Probable arginine kinase ZC434.8 (ZC434.8) in Caenorhabditis elegans

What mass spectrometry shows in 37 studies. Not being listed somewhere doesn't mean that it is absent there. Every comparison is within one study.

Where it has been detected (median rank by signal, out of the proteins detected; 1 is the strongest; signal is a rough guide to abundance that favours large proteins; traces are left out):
* embryo | rank 180 of 1900 (1 study)
* whole animal | rank 310 of 4300 (5 studies, 220 to 340)
* whole organism | rank 360 of 4100 (6 studies, 280 to 430)
* whole body | rank 430 of 4700 (11 studies, middle half 320 to 500)
* germline | rank 170 of 720 (1 study)
* dauer larva | rank 380 of 3100 (1 study)
* whole body (Caenorhabditis elegans with Salmonella enterica) | rank 120 of 320 (1 study)
* young adult | rank 470 of 3000 (4 studies, 360 to 640)
* adult worm | rank 400 of 2100 (1 study)
* gravid adult | rank 520 of 3400 (1 study)
* gonad | rank 490 of 2500 (1 study)
* intestine | rank 630 of 2100 (1 study)
* whole worm | rank 530 of 1400 (1 study)
* larva | rank 910 of 3300 (1 study)
* L4 larva | rank 1100 of 3800 (2 studies, 1100 to 1200)

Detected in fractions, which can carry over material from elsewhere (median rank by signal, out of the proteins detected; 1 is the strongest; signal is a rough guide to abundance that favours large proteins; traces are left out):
* whole-animal lysate, insoluble fraction | rank 240 of 2700 (1 study)
* whole animal, polysomes | rank 330 of 2900 (1 study)
* whole animal, insoluble fraction | rank 410 of 3900 (1 study)
* whole-animal lysate, soluble fraction | rank 600 of 4000 (1 study)

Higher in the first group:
* adult day 10 vs adult day 5 [single whole adult Caenorhabditis elegans worms]: 1.6-fold (n=10)

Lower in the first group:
* L3 larvae (exiting dauer) vs dauer larvae [whole daf-2(e1370) mutant Caenorhabditis elegans larvae]: 5.8-fold (n=3)

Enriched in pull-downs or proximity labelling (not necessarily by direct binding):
* TurboID::PRG-1 pull-down vs TurboID::PIE-1 3'UTR control [TurboID proximity-labelling pull-downs from adult Caenorhabditis elegans]: 3-fold (n=3)
* mitoUFD pull-down vs mitoGFP control pull-down [GFP-Trap pull-downs from mitochondrial fractions of Caenorhabditis elegans day 1 adults]: quantified only in mitoUFD bait (n=4)

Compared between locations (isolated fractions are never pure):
* gonad vs intestine, tissue pooled from five worms [Caenorhabditis elegans]: 2-fold higher (n=4)
* gonad vs intestine [Caenorhabditis elegans]: 21-fold higher (n=3)